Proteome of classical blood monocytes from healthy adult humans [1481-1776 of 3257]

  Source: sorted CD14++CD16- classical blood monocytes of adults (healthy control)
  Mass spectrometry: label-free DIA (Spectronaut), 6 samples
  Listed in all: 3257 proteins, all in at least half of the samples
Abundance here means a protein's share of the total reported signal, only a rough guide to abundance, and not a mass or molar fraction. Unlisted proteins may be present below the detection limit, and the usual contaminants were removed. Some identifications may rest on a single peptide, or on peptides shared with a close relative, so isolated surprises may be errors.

1481. IVD, Isovaleryl-CoA dehydrogenase, mitochondrial [P26440] | 35 ppm
1482. ATP13A1, Endoplasmic reticulum transmembrane helix translocase [Q9HD20] | 35 ppm
1483. SRRM1, Serine/arginine repetitive matrix protein 1 [Q8IYB3] | 35 ppm
1484. PLBD1, Phospholipase B-like 1 [Q6P4A8] | 35 ppm
1485. PDCD5, Programmed cell death protein 5 [O14737] | 35 ppm
1486. TLR8, Toll-like receptor 8 [Q9NR97] | 35 ppm
1487. NMI, N-myc-interactor [Q13287] | 35 ppm
1488. CPSF1, Cleavage and polyadenylation specificity factor subunit 1 [Q10570] | 35 ppm
1489. AIP, AH receptor-interacting protein [O00170] | 35 ppm
1490. DAD1, Dolichyl-diphosphooligosaccharide--protein glycosyltransferase subunit DAD1 [P61803] | 35 ppm
1491. TOM1, Target of Myb1 membrane trafficking protein [O60784] | 34 ppm
1492. SART1, U4/U6.U5 tri-snRNP-associated protein 1 [O43290] | 34 ppm
1493. RPL36A, Large ribosomal subunit protein eL42 [P83881] | 34 ppm
1494. ABHD14B, Putative protein-lysine deacylase ABHD14B [Q96IU4] | 34 ppm
1495. SNX18, Sorting nexin-18 [Q96RF0] | 34 ppm
1496. MX2, Interferon-induced GTP-binding protein Mx2 [P20592] | 34 ppm
1497. CYBC1, Cytochrome b-245 chaperone 1 [Q9BQA9] | 34 ppm
1498. LILRB2, Leukocyte immunoglobulin-like receptor subfamily B member 2 [Q8N423] | 34 ppm
1499. PPM1G, Protein phosphatase 1G [O15355] | 34 ppm
1500. MRE11, Double-strand break repair protein MRE11 [P49959] | 34 ppm
1501. VAMP7, Vesicle-associated membrane protein 7 [P51809] | 34 ppm
1502. REEP5, Receptor expression-enhancing protein 5 [Q00765] | 34 ppm
1503. SLC27A3, Long-chain fatty acid transport protein 3 [Q5K4L6] | 34 ppm
1504. PSMB3, Proteasome subunit beta type-3 [P49720] | 34 ppm, found in 5 of 6
1505. SPTLC2, Serine palmitoyltransferase 2 [O15270] | 34 ppm
1506. CTBS, Di-N-acetylchitobiase [Q01459] | 34 ppm
1507. VTI1B, Vesicle transport through interaction with t-SNAREs homolog 1B [Q9UEU0] | 34 ppm
1508. CDK11B, Cyclin-dependent kinase 11B [P21127] | 34 ppm
1509. AIMP2, Aminoacyl tRNA synthase complex-interacting multifunctional protein 2 [Q13155] | 34 ppm
1510. HPSE, Heparanase [Q9Y251] | 34 ppm
1511. AP2A2, AP-2 complex subunit alpha-2 [O94973] | 34 ppm
1512. BRD4, Bromodomain-containing protein 4 [O60885] | 34 ppm
1513. PLPBP, Pyridoxal phosphate homeostasis protein [O94903] | 34 ppm
1514. ATP6V1D, V-type proton ATPase subunit D [Q9Y5K8] | 34 ppm
1515. SEC61B, Protein transport protein Sec61 subunit beta [P60468] | 34 ppm
1516. ADH5, Alcohol dehydrogenase class-3 [P11766] | 33 ppm
1517. FHOD1, FH1/FH2 domain-containing protein 1 [Q9Y613] | 33 ppm
1518. ARHGEF7, Rho guanine nucleotide exchange factor 7 [Q14155] | 33 ppm
1519. MOB2, MOB kinase activator 2 [Q70IA6] | 33 ppm
1520. POLR2E, DNA-directed RNA polymerases I, II, and III subunit RPABC1 [P19388] | 33 ppm
1521. PML, Protein PML [P29590] | 33 ppm
1522. TRIP12, E3 ubiquitin-protein ligase TRIP12 [Q14669] | 33 ppm
1523. ACTL6A, Actin-like protein 6A [O96019] | 33 ppm
1524. MEFV, Pyrin [O15553] | 32 ppm
1525. SNAP29, Synaptosomal-associated protein 29 [O95721] | 32 ppm
1526. CPOX, Oxygen-dependent coproporphyrinogen-III oxidase, mitochondrial [P36551] | 32 ppm
1527. PPP1CB, Serine/threonine-protein phosphatase PP1-beta catalytic subunit [P62140] | 32 ppm
1528. RPL21, Large ribosomal subunit protein eL21 [P46778] | 32 ppm
1529. SIPA1, Signal-induced proliferation-associated protein 1 [Q96FS4] | 32 ppm
1530. RNASEH2C, Ribonuclease H2 subunit C [Q8TDP1] | 32 ppm
1531. RFC4, Replication factor C subunit 4 [P35249] | 32 ppm
1532. NME1, Nucleoside diphosphate kinase A [P15531] | 32 ppm
1533. SKIC8, Superkiller complex protein 8 [Q9GZS3] | 32 ppm
1534. ARHGAP17, Rho GTPase-activating protein 17 [Q68EM7] | 32 ppm
1535. ACTR1B, Beta-centractin [P42025] | 32 ppm, found in 3 of 6
1536. SMARCA4, SWI/SNF-related matrix-associated actin-dependent regulator of chromatin subfamily A member 4 [P51532] | 32 ppm
1537. MRPL12, Large ribosomal subunit protein bL12m [P52815] | 32 ppm
1538. GDI1, Rab GDP dissociation inhibitor alpha [P31150] | 32 ppm
1539. TM9SF4, Transmembrane 9 superfamily member 4 [Q92544] | 32 ppm
1540. SNRPD1, Small nuclear ribonucleoprotein Sm D1 [P62314] | 32 ppm
1541. SELPLG, P-selectin glycoprotein ligand 1 [Q14242] | 31 ppm
1542. GNG2, Guanine nucleotide-binding protein G(I)/G(S)/G(O) subunit gamma-2 [P59768] | 31 ppm, found in 5 of 6
1543. VDAC3, Non-selective voltage-gated ion channel VDAC3 [Q9Y277] | 31 ppm
1544. ARL8A, ADP-ribosylation factor-like protein 8A [Q96BM9] | 31 ppm
1545. DDRGK1, DDRGK domain-containing protein 1 [Q96HY6] | 31 ppm
1546. UROD, Uroporphyrinogen decarboxylase [P06132] | 31 ppm
1547. PIK3R1, Phosphatidylinositol 3-kinase regulatory subunit alpha [P27986] | 31 ppm
1548. CCS, Copper chaperone for superoxide dismutase [O14618] | 31 ppm
1549. RFLNB, Refilin-B [Q8N5W9] | 31 ppm
1550. SPTLC1, Serine palmitoyltransferase 1 [O15269] | 31 ppm
1551. NUDT5, ADP-sugar pyrophosphatase [Q9UKK9] | 31 ppm
1552. DBI, Acyl-CoA-binding protein [P07108] | 31 ppm
1553. NSFL1C, NSFL1 cofactor p47 [Q9UNZ2] | 31 ppm
1554. ABR, Active breakpoint cluster region-related protein [Q12979] | 31 ppm
1555. BSG, Basigin [P35613] | 31 ppm, found in 5 of 6
1556. NEK9, Serine/threonine-protein kinase Nek9 [Q8TD19] | 31 ppm
1557. PTPRJ, Receptor-type tyrosine-protein phosphatase eta [Q12913] | 30 ppm
1558. ALDH1B1, Aldehyde dehydrogenase X, mitochondrial [P30837] | 30 ppm
1559. HOOK3, Protein Hook homolog 3 [Q86VS8] | 30 ppm
1560. NDUFS8, NADH dehydrogenase [ubiquinone] iron-sulfur protein 8, mitochondrial [O00217] | 30 ppm
1561. PFDN1, Prefoldin subunit 1 [O60925] | 30 ppm
1562. NDUFA6, NADH dehydrogenase [ubiquinone] 1 alpha subcomplex subunit 6 [P56556] | 30 ppm
1563. GLOD4, Glyoxalase domain-containing protein 4 [Q9HC38] | 30 ppm
1564. IPO9, Importin-9 [Q96P70] | 30 ppm
1565. PRKAG1, 5'-AMP-activated protein kinase subunit gamma-1 [P54619] | 30 ppm
1566. TRA2A, Transformer-2 protein homolog alpha [Q13595] | 30 ppm
1567. ARSB, Arylsulfatase B [P15848] | 30 ppm
1568. MAPK3, Mitogen-activated protein kinase 3 [P27361] | 30 ppm
1569. WDR44, WD repeat-containing protein 44 [Q5JSH3] | 30 ppm
1570. AGTRAP, Type-1 angiotensin II receptor-associated protein [Q6RW13] | 30 ppm
1571. ZC3HAV1, Zinc finger CCCH-type antiviral protein 1 [Q7Z2W4] | 30 ppm
1572. CEBPD, CCAAT/enhancer-binding protein delta [P49716] | 30 ppm
1573. SEC63, Translocation protein SEC63 homolog [Q9UGP8] | 30 ppm
1574. CRLF3, Cytokine receptor-like factor 3 [Q8IUI8] | 30 ppm
1575. GPS1, COP9 signalosome complex subunit 1 [Q13098] | 30 ppm
1576. COPZ1, Coatomer subunit zeta-1 [P61923] | 30 ppm
1577. UBE2M, NEDD8-conjugating enzyme Ubc12 [P61081] | 30 ppm
1578. STIM1, Stromal interaction molecule 1 [Q13586] | 30 ppm
1579. AHSA1, Activator of 90 kDa heat shock protein ATPase homolog 1 [O95433] | 30 ppm
1580. HBB, Hemoglobin subunit beta [P68871] | 30 ppm
1581. GRIPAP1, GRIP1-associated protein 1 [Q4V328] | 30 ppm
1582. UBQLN1, Ubiquilin-1 [Q9UMX0] | 30 ppm
1583. MPP1, 55 kDa erythrocyte membrane protein [Q00013] | 30 ppm
1584. ABCE1, ATP-binding cassette sub-family E member 1 [P61221] | 30 ppm
1585. PPT1, Palmitoyl-protein thioesterase 1 [P50897] | 30 ppm
1586. CTNNBL1, Beta-catenin-like protein 1 [Q8WYA6] | 30 ppm
1587. UBE2D3/UBE2D2, Ubiquitin-conjugating enzyme E2 D3 [P61077] | 30 ppm, found in 5 of 6
1588. ARHGAP27, Rho GTPase-activating protein 27 [Q6ZUM4] | 30 ppm
1589. HTATSF1, 17S U2 SnRNP complex component HTATSF1 [O43719] | 29 ppm
1590. USP39, Ubiquitin carboxyl-terminal hydrolase 39 [Q53GS9] | 29 ppm
1591. LRPAP1, Alpha-2-macroglobulin receptor-associated protein [P30533] | 29 ppm
1592. GSPT1, Eukaryotic peptide chain release factor GTP-binding subunit ERF3A [P15170] | 29 ppm
1593. BCAS2, Pre-mRNA-splicing factor SPF27 [O75934] | 29 ppm
1594. THYN1, Thymocyte nuclear protein 1 [Q9P016] | 29 ppm, found in 5 of 6
1595. SNRNP40, U5 small nuclear ribonucleoprotein 40 kDa protein [Q96DI7] | 29 ppm
1596. RAB44, Ras-related protein Rab-44 [Q7Z6P3] | 29 ppm
1597. DDX41, Probable ATP-dependent RNA helicase DDX41 [Q9UJV9] | 29 ppm
1598. RAB31, Ras-related protein Rab-31 [Q13636] | 29 ppm
1599. NUDT16, U8 snoRNA-decapping enzyme [Q96DE0] | 29 ppm
1600. PGRMC2, Membrane-associated progesterone receptor component 2 [O15173] | 29 ppm
1601. LRRK2, Leucine-rich repeat serine/threonine-protein kinase 2 [Q5S007] | 29 ppm
1602. MPEG1, Macrophage-expressed gene 1 protein [Q2M385] | 29 ppm
1603. HDHD5, Haloacid dehalogenase-like hydrolase domain-containing 5 [Q9BXW7] | 29 ppm
1604. RHOT1, Mitochondrial Rho GTPase 1 [Q8IXI2] | 29 ppm
1605. C5AR1, C5a anaphylatoxin chemotactic receptor 1 [P21730] | 29 ppm, found in 5 of 6
1606. WDR82, WD repeat-containing protein 82 [Q6UXN9] | 29 ppm
1607. GGCT, Gamma-glutamylcyclotransferase [O75223] | 29 ppm
1608. RAB11FIP1, Rab11 family-interacting protein 1 [Q6WKZ4] | 29 ppm
1609. NPC2, NPC intracellular cholesterol transporter 2 [P61916] | 29 ppm
1610. DSP, Desmoplakin [P15924] | 29 ppm
1611. CBFB, Core-binding factor subunit beta [Q13951] | 29 ppm
1612. LST1, Leukocyte-specific transcript 1 protein [O00453] | 29 ppm
1613. AFG3L2, Mitochondrial inner membrane m-AAA protease component AFG3L2 [Q9Y4W6] | 29 ppm
1614. MESD, LRP chaperone MESD [Q14696] | 29 ppm
1615. NAA15, N-alpha-acetyltransferase 15, NatA auxiliary subunit [Q9BXJ9] | 28 ppm
1616. TSG101, Tumor susceptibility gene 101 protein [Q99816] | 28 ppm
1617. NDUFB10, NADH dehydrogenase [ubiquinone] 1 beta subcomplex subunit 10 [O96000] | 28 ppm
1618. MAP2K3, Dual specificity mitogen-activated protein kinase kinase 3 [P46734] | 28 ppm
1619. SEC16A, Protein transport protein Sec16A [O15027] | 28 ppm
1620. PGAM5, Serine/threonine-protein phosphatase PGAM5, mitochondrial [Q96HS1] | 28 ppm
1621. NPLOC4, Nuclear protein localization protein 4 homolog [Q8TAT6] | 28 ppm
1622. HINT2, Adenosine 5'-monophosphoramidase HINT2 [Q9BX68] | 28 ppm, found in 5 of 6
1623. RPS15, Small ribosomal subunit protein uS19 [P62841] | 28 ppm
1624. COMMD9, COMM domain-containing protein 9 [Q9P000] | 28 ppm
1625. RELA, Transcription factor p65 [Q04206] | 28 ppm
1626. NEDD8, Ubiquitin-like protein NEDD8 [Q15843] | 28 ppm
1627. RTN3, Reticulon-3 [O95197] | 28 ppm
1628. ERLIN1, Erlin-1 [O75477] | 28 ppm
1629. YLPM1, YLP motif-containing protein 1 [P49750] | 28 ppm
1630. FTL, Ferritin light chain [P02792] | 28 ppm
1631. PTPRE, Receptor-type tyrosine-protein phosphatase epsilon [P23469] | 28 ppm
1632. ARHGAP30, Rho GTPase-activating protein 30 [Q7Z6I6] | 28 ppm
1633. CUL3, Cullin-3 [Q13618] | 28 ppm
1634. SERPINB6, Serpin B6 [P35237] | 28 ppm
1635. SMAP2, Stromal membrane-associated protein 2 [Q8WU79] | 28 ppm
1636. THOC6, THO complex subunit 6 [Q86W42] | 28 ppm
1637. MSRA, Mitochondrial peptide methionine sulfoxide reductase [Q9UJ68] | 28 ppm
1638. ITGAX, Integrin alpha-X [P20702] | 28 ppm
1639. UQCRB, Cytochrome b-c1 complex subunit 7 [P14927] | 28 ppm
1640. TFAM, Transcription factor A, mitochondrial [Q00059] | 28 ppm
1641. FIS1, Mitochondrial fission 1 protein [Q9Y3D6] | 28 ppm
1642. DCPS, m7GpppX diphosphatase [Q96C86] | 27 ppm
1643. UBXN7, UBX domain-containing protein 7 [O94888] | 27 ppm
1644. VPS4A, Vacuolar protein sorting-associated protein 4A [Q9UN37] | 27 ppm
1645. TMT1A, Thiol S-methyltransferase TMT1A [Q9H8H3] | 27 ppm
1646. GOT2, Aspartate aminotransferase, mitochondrial [P00505] | 27 ppm
1647. FAM98B, Protein FAM98B [Q52LJ0] | 27 ppm
1648. AP3M1, AP-3 complex subunit mu-1 [Q9Y2T2] | 27 ppm
1649. TIMM13, Mitochondrial import inner membrane translocase subunit Tim13 [Q9Y5L4] | 27 ppm
1650. NUP153, Nuclear pore complex protein Nup153 [P49790] | 27 ppm
1651. ASAP1, Arf-GAP with SH3 domain, ANK repeat and PH domain-containing protein 1 [Q9ULH1] | 27 ppm
1652. UQCRQ, Cytochrome b-c1 complex subunit 8 [O14949] | 27 ppm
1653. BRI3BP, BRI3-binding protein [Q8WY22] | 27 ppm
1654. EPHX1, Epoxide hydrolase 1 [P07099] | 27 ppm
1655. SNRPGP15/SNRPG, Putative small nuclear ribonucleoprotein G-like protein 15 [A8MWD9] | 27 ppm
1656. CYB5R1, NADH-cytochrome b5 reductase 1 [Q9UHQ9] | 27 ppm
1657. IMPA2, Inositol monophosphatase 2 [O14732] | 27 ppm
1658. GMPPA, Mannose-1-phosphate guanylyltransferase regulatory subunit alpha [Q96IJ6] | 27 ppm
1659. COMMD3, COMM domain-containing protein 3 [Q9UBI1] | 27 ppm
1660. ZCCHC8, Zinc finger CCHC domain-containing protein 8 [Q6NZY4] | 26 ppm, found in 5 of 6
1661. PPP2R2A, Serine/threonine-protein phosphatase 2A 55 kDa regulatory subunit B alpha isoform [P63151] | 26 ppm
1662. NUCB1, Nucleobindin-1 [Q02818] | 26 ppm
1663. LIMS1, LIM and senescent cell antigen-like-containing domain protein 1 [P48059] | 26 ppm
1664. SRP9, Signal recognition particle 9 kDa protein [P49458] | 26 ppm, found in 5 of 6
1665. ANKFY1, Rabankyrin-5 [Q9P2R3] | 26 ppm
1666. COPS5, COP9 signalosome complex subunit 5 [Q92905] | 26 ppm
1667. PARP4, Protein mono-ADP-ribosyltransferase PARP4 [Q9UKK3] | 26 ppm
1668. ALAD, Delta-aminolevulinic acid dehydratase [P13716] | 26 ppm
1669. PYM1, Partner of Y14 and mago [Q9BRP8] | 26 ppm
1670. DNAJC7, DnaJ homolog subfamily C member 7 [Q99615] | 26 ppm
1671. LETM1, Mitochondrial proton/calcium exchanger protein [O95202] | 26 ppm
1672. SULT1A3/SULT1A4, Sulfotransferase 1A3 [P0DMM9] | 26 ppm
1673. ERAP2, Endoplasmic reticulum aminopeptidase 2 [Q6P179] | 26 ppm
1674. RANBP3, Ran-binding protein 3 [Q9H6Z4] | 26 ppm
1675. VPS25, Vacuolar protein-sorting-associated protein 25 [Q9BRG1] | 26 ppm
1676. NUMB, Protein numb homolog [P49757] | 26 ppm
1677. LYST, Lysosomal-trafficking regulator [Q99698] | 26 ppm
1678. NOP2, 28S rRNA (cytosine(4447)-C(5))-methyltransferase [P46087] | 26 ppm
1679. CCDC93, Coiled-coil domain-containing protein 93 [Q567U6] | 26 ppm
1680. NCBP1, Nuclear cap-binding protein subunit 1 [Q09161] | 26 ppm
1681. GSR, Glutathione reductase, mitochondrial [P00390] | 26 ppm
1682. CKAP5, Cytoskeleton-associated protein 5 [Q14008] | 26 ppm
1683. NELFB, Negative elongation factor B [Q8WX92] | 26 ppm
1684. CHERP, Calcium homeostasis endoplasmic reticulum protein [Q8IWX8] | 26 ppm
1685. NDUFS5, NADH dehydrogenase [ubiquinone] iron-sulfur protein 5 [O43920] | 26 ppm
1686. CUL4A, Cullin-4A [Q13619] | 26 ppm
1687. VAMP3, Vesicle-associated membrane protein 3 [Q15836] | 25 ppm
1688. BLOC1S2, Biogenesis of lysosome-related organelles complex 1 subunit 2 [Q6QNY1] | 25 ppm
1689. TAP1, Antigen peptide transporter 1 [Q03518] | 25 ppm
1690. SLC35A4, SLC35A4 upstream open reading frame protein [L0R6Q1] | 25 ppm
1691. GMPPB, Mannose-1-phosphate guanylyltransferase catalytic subunit beta [Q9Y5P6] | 25 ppm
1692. LEMD2, LEM domain-containing protein 2 [Q8NC56] | 25 ppm
1693. CEBPB, CCAAT/enhancer-binding protein beta [P17676] | 25 ppm
1694. KDM3B, Lysine-specific demethylase 3B [Q7LBC6] | 25 ppm
1695. NUP54, Nucleoporin p54 [Q7Z3B4] | 25 ppm
1696. GAR1, H/ACA ribonucleoprotein complex subunit 1 [Q9NY12] | 25 ppm
1697. CIRBP, Cold-inducible RNA-binding protein [Q14011] | 25 ppm
1698. VPS26C, Vacuolar protein sorting-associated protein 26C [O14972] | 25 ppm
1699. MAP4K4, Mitogen-activated protein kinase kinase kinase kinase 4 [O95819] | 25 ppm
1700. SNRPC, U1 small nuclear ribonucleoprotein C [P09234] | 25 ppm
1701. SPNS1, Protein spinster homolog 1 [Q9H2V7] | 25 ppm, found in 5 of 6
1702. ATP5IF1, ATPase inhibitor, mitochondrial [Q9UII2] | 25 ppm
1703. YTHDF3, YTH domain-containing family protein 3 [Q7Z739] | 25 ppm
1704. MT-ATP6, ATP synthase F(0) complex subunit a [P00846] | 25 ppm
1705. C19orf53, Leydig cell tumor 10 kDa protein homolog [Q9UNZ5] | 25 ppm
1706. CBL, E3 ubiquitin-protein ligase CBL [P22681] | 25 ppm
1707. CHMP1A, Charged multivesicular body protein 1a [Q9HD42] | 25 ppm
1708. IDH3B, Isocitrate dehydrogenase [NAD] subunit beta, mitochondrial [O43837] | 25 ppm
1709. XRCC1, DNA repair protein XRCC1 [P18887] | 25 ppm
1710. SRSF4, Serine/arginine-rich splicing factor 4 [Q08170] | 25 ppm
1711. PFKM, ATP-dependent 6-phosphofructokinase, muscle type [P08237] | 24 ppm, found in 3 of 6
1712. OSGEP, tRNA N6-adenosine threonylcarbamoyltransferase [Q9NPF4] | 24 ppm
1713. COPS3, COP9 signalosome complex subunit 3 [Q9UNS2] | 24 ppm
1714. ENY2, Transcription and mRNA export factor ENY2 [Q9NPA8] | 24 ppm
1715. NADSYN1, Glutamine-dependent NAD(+) synthetase [Q6IA69] | 24 ppm
1716. NUP155, Nuclear pore complex protein Nup155 [O75694] | 24 ppm
1717. LUC7L, Putative RNA-binding protein Luc7-like 1 [Q9NQ29] | 24 ppm
1718. CD93, Complement component C1q receptor [Q9NPY3] | 24 ppm
1719. UNC45A, Protein unc-45 homolog A [Q9H3U1] | 24 ppm
1720. RGS19, Regulator of G-protein signaling 19 [P49795] | 24 ppm
1721. ACAP2, Arf-GAP with coiled-coil, ANK repeat and PH domain-containing protein 2 [Q15057] | 24 ppm
1722. UBE2K, Ubiquitin-conjugating enzyme E2 K [P61086] | 24 ppm, found in 5 of 6
1723. SOAT1, Sterol O-acyltransferase 1 [P35610] | 24 ppm
1724. ABCD3, ATP-binding cassette sub-family D member 3 [P28288] | 24 ppm
1725. ATP2B4, Plasma membrane calcium-transporting ATPase 4 [P23634] | 24 ppm, found in 4 of 6
1726. CTTN, Src substrate cortactin [Q14247] | 24 ppm, found in 5 of 6
1727. HNRNPH2, Heterogeneous nuclear ribonucleoprotein H2 [P55795] | 24 ppm
1728. PREB, Guanine nucleotide-exchange factor SEC12 [Q9HCU5] | 24 ppm, found in 5 of 6
1729. KPNA3, Importin subunit alpha-4 [O00505] | 24 ppm
1730. TOMM70, Mitochondrial import receptor subunit TOM70 [O94826] | 24 ppm
1731. PITPNA, Phosphatidylinositol transfer protein alpha isoform [Q00169] | 24 ppm, found in 3 of 6
1732. PARP14, Protein mono-ADP-ribosyltransferase PARP14 [Q460N5] | 24 ppm
1733. ACSL4, Long-chain-fatty-acid--CoA ligase 4 [O60488] | 24 ppm
1734. KBTBD11, Kelch repeat and BTB domain-containing protein 11 [O94819] | 24 ppm
1735. SLC25A1, Tricarboxylate transport protein, mitochondrial [P53007] | 24 ppm
1736. HLA-DRA, HLA class II histocompatibility antigen, DR alpha chain [P01903] | 24 ppm
1737. TRNT1, CCA tRNA nucleotidyltransferase 1, mitochondrial [Q96Q11] | 23 ppm
1738. PHF5A, PHD finger-like domain-containing protein 5A [Q7RTV0] | 23 ppm
1739. BCL7C, B-cell CLL/lymphoma 7 protein family member C [Q8WUZ0] | 23 ppm
1740. ALDH3B1, Aldehyde dehydrogenase family 3 member B1 [P43353] | 23 ppm
1741. GATD1, Glutamine amidotransferase-like class 1 domain-containing protein 1 [Q8NB37] | 23 ppm
1742. HSPA4L, Heat shock 70 kDa protein 4L [O95757] | 23 ppm
1743. TIAL1, Nucleolysin TIAR [Q01085] | 23 ppm
1744. NUP133, Nuclear pore complex protein Nup133 [Q8WUM0] | 23 ppm, found in 5 of 6
1745. CLCN7, H(+)/Cl(-) exchange transporter 7 [P51798] | 23 ppm
1746. PPP6C, Serine/threonine-protein phosphatase 6 catalytic subunit [O00743] | 23 ppm
1747. RNASEH2B, Ribonuclease H2 subunit B [Q5TBB1] | 23 ppm
1748. SMC4, Structural maintenance of chromosomes protein 4 [Q9NTJ3] | 23 ppm
1749. UBAP2L, Ubiquitin-associated protein 2-like [Q14157] | 23 ppm
1750. SIGLEC9, Sialic acid-binding Ig-like lectin 9 [Q9Y336] | 23 ppm
1751. SNCA, Alpha-synuclein [P37840] | 23 ppm
1752. KLC1, Kinesin light chain 1 [Q07866] | 23 ppm
1753. SUPT6H, Transcription elongation factor SPT6 [Q7KZ85] | 23 ppm
1754. ATP1B3, Sodium/potassium-transporting ATPase subunit beta-3 [P54709] | 23 ppm
1755. SMU1, WD40 repeat-containing protein SMU1 [Q2TAY7] | 23 ppm
1756. HEBP2, Heme-binding protein 2 [Q9Y5Z4] | 23 ppm
1757. ITGA6, Integrin alpha-6 [P23229] | 23 ppm
1758. BZW2, eIF5-mimic protein 1 [Q9Y6E2] | 22 ppm
1759. EXOC4, Exocyst complex component 4 [Q96A65] | 22 ppm
1760. NDUFS4, NADH dehydrogenase [ubiquinone] iron-sulfur protein 4, mitochondrial [O43181] | 22 ppm
1761. MPDU1, Mannose-P-dolichol utilization defect 1 protein [O75352] | 22 ppm
1762. GP1BB, Platelet glycoprotein Ib beta chain [P13224] | 22 ppm, found in 5 of 6
1763. EIF2A, Eukaryotic translation initiation factor 2A [Q9BY44] | 22 ppm
1764. RTN1, Reticulon-1 [Q16799] | 22 ppm
1765. GP9, Platelet glycoprotein IX [P14770] | 22 ppm
1766. CD48, CD48 antigen [P09326] | 22 ppm
1767. NT5C2, Cytosolic purine 5'-nucleotidase [P49902] | 22 ppm
1768. DARS2, Aspartate--tRNA ligase, mitochondrial [Q6PI48] | 22 ppm
1769. CPT2, Carnitine O-palmitoyltransferase 2, mitochondrial [P23786] | 22 ppm
1770. LRBA, Lipopolysaccharide-responsive and beige-like anchor protein [P50851] | 22 ppm
1771. SLK, STE20-like serine/threonine-protein kinase [Q9H2G2] | 22 ppm
1772. GIT2, ARF GTPase-activating protein GIT2 [Q14161] | 22 ppm
1773. NDUFA2, NADH dehydrogenase [ubiquinone] 1 alpha subcomplex subunit 2 [O43678] | 22 ppm, found in 5 of 6
1774. RPS29, Small ribosomal subunit protein uS14 [P62273] | 22 ppm
1775. DDX18, ATP-dependent RNA helicase DDX18 [Q9NVP1] | 22 ppm
1776. ARFGEF1, Brefeldin A-inhibited guanine nucleotide-exchange protein 1 [Q9Y6D6] | 22 ppm